## KIF2A (Kinesin-like protein), Macaca fascicularis

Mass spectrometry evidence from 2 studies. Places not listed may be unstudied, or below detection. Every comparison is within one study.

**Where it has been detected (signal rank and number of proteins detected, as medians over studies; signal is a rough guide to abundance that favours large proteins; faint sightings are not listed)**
- cerebral cortex	#800 of 5300 (1 study)
- spinal cord	#850 of 5200 (1 study)

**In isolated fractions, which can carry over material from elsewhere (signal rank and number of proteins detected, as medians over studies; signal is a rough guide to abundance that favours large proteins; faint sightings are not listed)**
- cerebral cortex, synaptosomes	#1200 of 7900 (1 study)